# SAOUHSC_00324 Ribosomal-protein-serine acetyltransferase, putative in Staphylococcus aureus

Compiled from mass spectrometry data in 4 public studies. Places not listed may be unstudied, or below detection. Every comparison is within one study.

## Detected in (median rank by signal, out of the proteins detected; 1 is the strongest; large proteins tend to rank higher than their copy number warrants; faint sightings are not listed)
- cultured cells: rank 1100 of 1600 (3 studies, 970 to 1100)

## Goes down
- monensin-resistant mutant 1 vs susceptible parent strain [Staphylococcus aureus USA300 JE2 strains grown in Mueller-Hinton broth]: 1.9x (n=2)
- monensin-resistant mutant 2 vs susceptible parent strain [Staphylococcus aureus USA300 JE2 strains grown in Mueller-Hinton broth]: 2.7x (n=2)
- monensin-resistant mutant 3 vs susceptible parent strain [Staphylococcus aureus USA300 JE2 strains grown in Mueller-Hinton broth]: 2x (n=2)
- monensin-resistant mutant 4 vs susceptible parent strain [Staphylococcus aureus USA300 JE2 strains grown in Mueller-Hinton broth]: 2.6x (n=2)